**Macaca fascicularis Protein-tyrosine phosphatase receptor IA-2 ectodomain domain-containing protein (A0A2K5VXF1)**

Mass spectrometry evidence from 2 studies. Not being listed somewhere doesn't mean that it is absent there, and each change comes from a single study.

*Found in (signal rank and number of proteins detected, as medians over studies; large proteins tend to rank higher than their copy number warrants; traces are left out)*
* cerebral cortex  rank 2500 of 5300 (1 study)
* spinal cord  rank 3100 of 5200 (1 study)

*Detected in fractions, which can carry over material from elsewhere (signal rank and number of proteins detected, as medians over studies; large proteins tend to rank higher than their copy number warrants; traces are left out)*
* cerebral cortex, synaptosomes  rank 1500 of 7900 (1 study)